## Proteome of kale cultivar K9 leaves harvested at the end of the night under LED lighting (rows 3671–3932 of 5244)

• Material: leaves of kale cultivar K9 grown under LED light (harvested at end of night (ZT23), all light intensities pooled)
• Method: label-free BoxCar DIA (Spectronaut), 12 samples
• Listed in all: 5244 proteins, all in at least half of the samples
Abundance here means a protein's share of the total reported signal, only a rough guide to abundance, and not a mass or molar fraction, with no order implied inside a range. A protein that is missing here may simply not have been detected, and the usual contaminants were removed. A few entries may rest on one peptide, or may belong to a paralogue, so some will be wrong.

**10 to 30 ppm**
• A0A0D2ZPR6 (NAD(P)-bd_dom domain-containing protein)
• A0A0D2ZPT6 (TLDc domain-containing protein)
• A0A0D2ZQS1 (Kinesin motor domain-containing protein)
• A0A0D2ZR84 (3-oxoacyl-[acyl-carrier-protein] reductase)
• A0A0D2ZRL1 (Potassium transporter)
• A0A0D2ZSL5 (Pyridoxal phosphate homeostasis protein)
• A0A0D2ZSP5 (Uncharacterized protein)
• A0A0D2ZVD2 (Receptor-like serine/threonine-protein kinase)
• A0A0D2ZXR0 (UDP-glycosyltransferases domain-containing protein)
• A0A0D3A114 (DUF4057 domain-containing protein)
• A0A0D3A122 (J domain-containing protein)
• A0A0D3A1F4 (Tetratricopeptide SHNi-TPR domain-containing protein)
• A0A0D3A391 (Subtilisin-like protease SBT2.6)
• A0A0D3A3Q5 (Carbohydrate kinase PfkB domain-containing protein)
• A0A0D3A461 (LRRNT_2 domain-containing protein)
• A0A0D3A548 (Ubiquinol oxidase)
• A0A0D3A551 (Mitochondrial pyruvate carrier)
• A0A0D3A6M8 (SufE domain-containing protein)
• A0A0D3A6N6 (Calcineurin B-like protein)
• A0A0D3A7Q2 (Uncharacterized protein)
• A0A0D3A7Z3 (Serine/threonine protein phosphatase 2A regulatory subunit)
• A0A0D3A838 (Ferredoxin)
• A0A0D3A8B0 (Non-specific lipid-transfer protein)
• A0A0D3A9J0 (Methyltransferase type 11 domain-containing protein)
• A0A0D3A9R2 (3-oxoacyl-[acyl-carrier-protein] reductase)
• A0A0D3AA54 (Uncharacterized protein)
• A0A0D3AAC2 (Dynamin-type G domain-containing protein)
• A0A0D3AB23 (Protein kinase domain-containing protein)
• A0A0D3ACB6 (Cysteine protease)
• A0A0D3ACK2 (Peptidase A1 domain-containing protein)
• A0A0D3ACM3 (T-complex protein 1 subunit delta)
• A0A0D3ADA6 (MBD domain-containing protein)
• A0A0D3AEV4 (AB hydrolase-1 domain-containing protein)
• A0A0D3AF75 (PPPDE domain-containing protein)
• A0A0D3AFE0 (Germin-like protein)
• A0A0D3AIF6 (Uncharacterized protein)
• A0A0D3AIP3 (Conserved oligomeric Golgi complex subunit 8)
• A0A0D3AIS1 (RNA helicase)
• A0A0D3AJF7 (Importin N-terminal domain-containing protein)
• A0A0D3AJK3 (GrpE protein homolog)
• A0A0D3AJP6 (DUF6821 domain-containing protein)
• A0A0D3AJS8 (Obg domain-containing protein)
• A0A0D3AKV0 (ADF-H domain-containing protein)
• A0A0D3ALD1 (Fatty acid hydroxylase domain-containing protein)
• A0A0D3ALH2 (Cation_ATPase_N domain-containing protein)
• A0A0D3AMT6 (Low-temperature-induced 65 kDa protein)
• A0A0D3AMT9 (C2 NT-type domain-containing protein)
• A0A0D3APA1 (Macro domain-containing protein)
• A0A0D3API0 (Serine/threonine-protein phosphatase)
• A0A0D3APS2 (Bet_v_1 domain-containing protein)
• A0A0D3AQ87 (Uncharacterized protein)
• A0A0D3AQA9 (Nascent polypeptide-associated complex subunit beta)
• A0A0D3AQI7 (AB hydrolase-1 domain-containing protein)
• A0A0D3AQZ2 (Uncharacterized protein)
• A0A0D3AR52 (Uncharacterized protein)
• A0A0D3ARX7 (Aminotran_1_2 domain-containing protein)
• A0A0D3ASB9 (DUF538 domain-containing protein)
• A0A0D3ATS4 (Large ribosomal subunit protein uL6 alpha-beta domain-containing protein)
• A0A0D3AUI4 (CULLIN_2 domain-containing protein)
• A0A0D3AUY9 (Pectinesterase)
• A0A0D3AV07 (Tudor domain-containing protein)
• A0A0D3AV21 (Hexosyltransferase)
• A0A0D3AV66 (Auxin efflux carrier component)
• A0A0D3AZA2 (GYF_2 domain-containing protein)
• A0A0D3AZB8 (Glycosyltransferase subfamily 4-like N-terminal domain-containing protein)
• A0A0D3AZP6 (Acyl-CoA-binding domain-containing protein)
• A0A0D3B0H8 (Kinesin motor domain-containing protein)
• A0A0D3B123 (Translocon-associated protein subunit beta)
• A0A0D3B164 (Gibberellin regulated protein)
• A0A0D3B1E5 (Uncharacterized protein)
• A0A0D3B2W2 (Aha1_N domain-containing protein)
• A0A0D3B339 (Serine O-acetyltransferase)
• A0A0D3B3V0 (Uncharacterized protein)
• A0A0D3B470 (PseudoU_synth_1 domain-containing protein)
• A0A0D3B4R9 (Auxin-repressed protein)
• A0A0D3B5W8 (Methyltransferase)
• A0A0D3B685 (HAUS augmin-like complex subunit 1)
• A0A0D3B6A3 (HP domain-containing protein)
• A0A0D3B6D2 (Serine/threonine-protein phosphatase)
• A0A0D3B6K3 (Acyl-[acyl-carrier-protein] desaturase)
• A0A0D3B6K8 (Mitogen-activated protein kinase)
• A0A0D3B6M6 (Outer envelope pore protein 37, chloroplastic)
• A0A0D3B751 (Sinigrinase)
• A0A0D3B7V7 (non-specific serine/threonine protein kinase)
• A0A0D3B817 (FACT complex subunit)
• A0A0D3B8G1 (Thioredoxin domain-containing protein)
• A0A0D3B8M5 (F-box domain-containing protein)
• A0A0D3B908 (Component of oligomeric Golgi complex 4)
• A0A0D3B915 (RRM domain-containing protein)
• A0A0D3B929 (Glycosyltransferase)
• A0A0D3B946 (Methyltransferase)
• A0A0D3B9K0 (Polynucleotide phosphorylase 1)
• A0A0D3B9N2 (Tryptophanyl-tRNA synthetase)
• A0A0D3BBK0 (Protein kinase domain-containing protein)
• A0A0D3BBN6 (TCTP domain-containing protein)
• A0A0D3BBX5 (TPR_REGION domain-containing protein)
• A0A0D3BCA7 (Uncharacterized protein)
• A0A0D3BCP3 (Hydrophob_seed domain-containing protein)
• A0A0D3BDG1 (Nucleoporin Nup133/Nup155-like N-terminal domain-containing protein)
• A0A0D3BDV1 (CCG-binding protein 1)
• A0A0D3BEE4 (SEC1 family transport protein SLY1)
• A0A0D3BES7 (Kinesin motor domain-containing protein)
• A0A0D3BF26 (AAA domain-containing protein)
• A0A0D3BHN2 (Subtilisin-like protease)
• A0A0D3BHT2 (Peroxisomal membrane protein 11B)
• A0A0D3BHY3 (FAD-binding PCMH-type domain-containing protein)
• A0A0D3BIQ2 (Uncharacterized protein)
• A0A0D3BJ55 (60S ribosomal protein L44)
• A0A0D3BLN6 (VID27 domain-containing protein)
• A0A0D3BMF2 (Serine/threonine-protein phosphatase)
• A0A0D3BNH3 (RRM domain-containing protein)
• A0A0D3BNP7 (PAP_fibrillin domain-containing protein)
• A0A0D3BPQ2 (Methylenetetrahydrofolate reductase)
• A0A0D3BQG1 (Delta-1-pyrroline-5-carboxylate synthase)
• A0A0D3BR10 (CR-type domain-containing protein)
• A0A0D3BR44 (Aldo_ket_red domain-containing protein)
• A0A0D3BRD7 (1,3-beta-glucan synthase)
• A0A0D3BTF4 (3-hydroxyisobutyryl-CoA hydrolase)
• A0A0D3BTK6 (RRM domain-containing protein)
• A0A0D3BUJ9 (J domain-containing protein)
• A0A0D3BW68 (RF_PROK_I domain-containing protein)
• A0A0D3BWM2 (MSP domain-containing protein)
• A0A0D3BY63 (Uncharacterized protein)
• A0A0D3BYX8 (Inosine triphosphate pyrophosphatase)
• A0A0D3BZG9 (Glutamine synthetase)
• A0A0D3BZT0 (BED-type domain-containing protein)
• A0A0D3BZW2 (AMPK1_CBM domain-containing protein)
• A0A0D3C0X0 (Non-specific serine/threonine protein kinase)
• A0A0D3C1C4 (EngB-type G domain-containing protein)
• A0A0D3C1F7 (Polyadenylate-binding protein)
• A0A0D3C241 (Mitochondrial fission 1 protein)
• A0A0D3C2E2 (Ferredoxin)
• A0A0D3C3F0 (KH type-2 domain-containing protein)
• A0A0D3C4D9 (J domain-containing protein)
• A0A0D3C6P7 (SMP-30/Gluconolactonase/LRE-like region domain-containing protein)
• A0A0D3C776 (CS domain-containing protein)
• A0A0D3C8C7 (11S globulin)
• A0A0D3C8J0 (VDE domain-containing protein)
• A0A0D3C8M8 (ATP-dependent Clp protease proteolytic subunit)
• A0A0D3C8Q2 (Uncharacterized protein)
• A0A0D3C9C0 (Xyloglucan endotransglucosylase/hydrolase)
• A0A0D3C9N0 (SNARE-interacting protein KEULE)
• A0A0D3CAP7 (t-SNARE coiled-coil homology domain-containing protein)
• A0A0D3CBI7 (MFS domain-containing protein)
• A0A0D3CD18 (Isopentenyl phosphate kinase)
• A0A0D3CE57 (PALP domain-containing protein)
• A0A0D3CFT9 (NADH dehydrogenase [ubiquinone] iron-sulfur protein 3)
• A0A0D3CGD5 (Alkaline/neutral invertase)
• A0A0D3CHQ3 (Putative_PNPOx domain-containing protein)
• A0A0D3CIP0 (30S ribosomal protein S17, chloroplastic)
• A0A0D3CIS4 (AA_kinase domain-containing protein)
• A0A0D3CKL4 (YTH domain-containing protein)
• A0A0D3CKM2 (HMG box domain-containing protein)
• A0A0D3CLV3 (Malectin-like domain-containing protein)
• A0A0D3CLZ0 (ABC1 domain-containing protein)
• A0A0D3CME9 (3-oxoacyl-[acyl-carrier-protein] reductase)
• A0A0D3CMG6 (Uncharacterized protein)
• A0A0D3CN02 (SWIB domain-containing protein)
• A0A0D3CP95 (H15 domain-containing protein)
• A0A0D3CQL2 (Lectin_legB domain-containing protein)
• A0A0D3CQQ6 (Uncharacterized protein)
• A0A0D3CQY6 (PRA1 family protein)
• A0A0D3CRG6 (Complex III subunit II)
• A0A0D3CS64 (Methyltransferase)
• A0A0D3CSQ0 (mRNA cap-binding protein)
• A0A0D3CSQ4 (Protein COFACTOR ASSEMBLY OF COMPLEX C SUBUNIT B CCB3, chloroplastic)
• A0A0D3CTC6 (NAB domain-containing protein)
• A0A0D3CUM1 (RNA helicase)
• A0A0D3CVX9 (TPR_REGION domain-containing protein)
• A0A0D3CXU7 (alpha-D-xyloside xylohydrolase)
• A0A0D3CYA2 (Fe/B12 periplasmic-binding domain-containing protein)
• A0A0D3CYF7 (Protein-lysine N-methyltransferase 106298361)
• A0A0D3CZ89 (GOLD domain-containing protein)
• A0A0D3CZV3 (CAP-Gly domain-containing protein)
• A0A0D3D0L1 (Glycerophosphodiester phosphodiesterase)
• A0A0D3D0N3 (Geranylgeranyl reductase)
• A0A0D3D0U3 (ZF-HD dimerization-type domain-containing protein)
• A0A0D3D387 (ATP-dependent DNA helicase)
• A0A0D3D4U5 (NTF2 domain-containing protein)
• A0A0D3D6F3 (Uncharacterized protein)
• A0A0D3D7C9 (Cytochrome c oxidase subunit 6b-1)
• A0A0D3D8P3 (Ureidoglycolate hydrolase)
• A0A0D3D8S3 (Gnk2-homologous domain-containing protein)
• A0A0D3D9E9 (Ornithine aminotransferase)
• A0A0D3D9L6 (Mitochondrial carnitine/acylcarnitine carrier-like protein)
• A0A0D3DA05 (60S ribosomal protein L7)
• A0A0D3DA25 (WD_REPEATS_REGION domain-containing protein)
• A0A0D3DAT9 (Peptidase A1 domain-containing protein)
• A0A0D3DAZ8 (Cytochrome P450)
• A0A0D3DB71 (Methyltransferase small domain-containing protein)
• A0A0D3DBI0 (Chorismate mutase)
• A0A0D3DBN6 (Uncharacterized protein)
• A0A0D3DC32 (rRNA methyltransferase YlbH)
• A0A0D3DC76 (Prefoldin subunit 3)
• A0A0D3DCD1 (CMP/dCMP-type deaminase domain-containing protein)
• A0A0D3DCX5 (Nuclear nucleic acid-binding protein C1D)
• A0A0D3DDB7 (Uncharacterized protein)
• A0A0D3DF71 (Tripeptidyl-peptidase II)
• A0A0D3DFR4 (PMR5N domain-containing protein)
• A0A0D3DH72 (Coatomer subunit beta)
• A0A0D3DHP0 (Adenylyl cyclase-associated protein)
• A0A0D3DI38 (Phosphatidylinositol-specific phospholipase C X domain-containing protein)
• A0A0D3DI78 (Xyloglucan endotransglucosylase/hydrolase)
• A0A0D3DIS0 (TPR_REGION domain-containing protein)
• A0A0D3DJP5 (Ras-related protein Rab7)
• A0A0D3DL46 (TPT domain-containing protein)
• A0A0D3DM73 (DNA-directed RNA polymerase subunit)
• A0A0D3DMD9 (PH domain-containing protein)
• A0A0D3DMM8 (Starch synthase, chloroplastic/amyloplastic)
• A0A0D3DND6 (3-hydroxyacyl-CoA dehydrogenase)
• A0A0D3DNL2 (THUMP domain-containing protein)
• A0A0D3DNS2 (Glycinamide ribonucleotide synthetase)
• A0A0D3DNW0 (Dynamin GTPase)
• A0A0D3DQ51 (WD_REPEATS_REGION domain-containing protein)
• A0A0D3DRY8 (Protein kinase domain-containing protein)
• A0A0D3DSD2 (CRAL-TRIO domain-containing protein)
• A0A0D3DSG9 (Fe2OG dioxygenase domain-containing protein)
• A0A0D3DSJ6 (UBC core domain-containing protein)
• A0A0D3DSK1 (Uncharacterized protein)
• A0A0D3DSP6 (Gln-synt_C domain-containing protein)
• A0A0D3DSY4 (Ubiquitinyl hydrolase 1)
• A0A0D3DUQ4 (Actin-related protein 7)
• A0A0D3DUW4 (Mitochondrial carrier protein)
• A0A0D3DVC9 (Guanine nucleotide-binding protein alpha subunit)
• A0A0D3DVL6 (Uncharacterized protein)
• A0A0D3DWG7 (WD_REPEATS_REGION domain-containing protein)
• A0A0D3DXT3 (Beta-fructofuranosidase)
• A0A0D3DXU0 (Uncharacterized protein)
• A0A0D3DYV5 (IU_nuc_hydro domain-containing protein)
• A0A0D3DZE3 (HMA domain-containing protein)
• A0A0D3DZV9 (Pept_C1 domain-containing protein)
• A0A0D3E062 (Transcription termination factor MTERF4, chloroplastic)
• A0A0D3E0B1 (1,3-beta-glucan synthase)
• A0A0D3E1A4 (Cytokinin riboside 5'-monophosphate phosphoribohydrolase)
• A0A0D3E1Z9 (PABS domain-containing protein)
• A0A0D3E243 (3'(2'),5'-bisphosphate nucleotidase)
• A0A0D3E245 (Hyccin)
• A0A0D3E2M6 (Dolichyl-diphosphooligosaccharide--protein glycosyltransferase 48 kDa subunit)
• A0A0D3E2P0 (Maf-like protein)
• A0A0D3E3G2 (Uncharacterized protein)
• A0A0D3E4Z4 (SPARK domain-containing protein)
• A0A0D3E5E3 (RRM domain-containing protein)
• A0A0D3E5V6 (Cyclase family protein)
• A0A0D3E7E7 (C2 domain-containing protein)
• A0A0D3E7W9 (SLH domain-containing protein)
• A0A0D3EB23 (Uncharacterized protein)
• A0A0D3ECC7 (AAA domain-containing protein)
• A0A0D3ECC9 (Malate dehydrogenase)
• A0A0D3ECN5 (Uncharacterized protein)
• A0A0D3ECS3 (dTMP kinase)
• A0A0D3EDD7 (Ribosomal protein)
• A0A0D3EDV0 (Galactinol--sucrose galactosyltransferase)
• A0A0D3EE27 (RRM domain-containing protein)
• A0A0D3EEY2 (Inositol-tetrakisphosphate 1-kinase)
• A0A0D3EEY5 (WEB family protein)
• A0A0D3EFH5 (Peptide deformylase)
• A0A0D3EFR8 (Uncharacterized protein)
• A0A0D3EGP8 (PB1 domain-containing protein)
• A0A0D3EGW9 (ATP-dependent Clp protease proteolytic subunit)
• A0A0D3EHU0 (Non-specific serine/threonine protein kinase)
• A0A0D3EHX1 (Pullulanase 1, chloroplastic)
• COQ3 (Ubiquinone biosynthesis O-methyltransferase, mitochondrial)